TG 20:1_36:4

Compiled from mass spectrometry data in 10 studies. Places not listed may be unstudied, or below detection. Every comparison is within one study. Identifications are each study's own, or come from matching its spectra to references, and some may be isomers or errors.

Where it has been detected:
- blood plasma (Homo sapiens)	3 studies
- blood serum (Homo sapiens)	1 study
- umbilical cord blood plasma (Homo sapiens)	1 study
- MCF-7 cells (Homo sapiens)	1 study
- T-47D cells (Homo sapiens)	1 study
- A549 cells (Homo sapiens)	1 study
- liver (Mus musculus)	1 study
- white adipose tissue (Myotis lucifugus)	1 study

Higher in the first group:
- TLR2 ligand (48 h) vs no ligand, both preloaded with acetylated LDL [bone marrow-derived macrophages from male C57BL/6J mice]: 1.8× (n=4)
- TLR3 ligand (48 h) vs no ligand, both preloaded with acetylated LDL [bone marrow-derived macrophages from male C57BL/6J mice]: 4.3× (n=4)
- TLR4 ligand (48 h) vs no ligand, both preloaded with acetylated LDL [bone marrow-derived macrophages from male C57BL/6J mice]: 5.1× (n=4)
- TLR7 ligand (48 h) vs no ligand, both preloaded with acetylated LDL [bone marrow-derived macrophages from male C57BL/6J mice]: 5.2× (n=4)
- TLR9 ligand (48 h) vs no ligand, both preloaded with acetylated LDL [bone marrow-derived macrophages from male C57BL/6J mice]: 2× (n=4)
- giredestrant (1 nM, 7 days) vs DMSO [human MCF-7 breast cancer cells]: 2.1× (n=4)
- palbociclib (200 nM, 7 days) vs DMSO [human MCF-7 breast cancer cells]: 2.6× (n=4)
- giredestrant plus palbociclib (7 days) vs DMSO [human MCF-7 breast cancer cells]: 6.6× (n=4)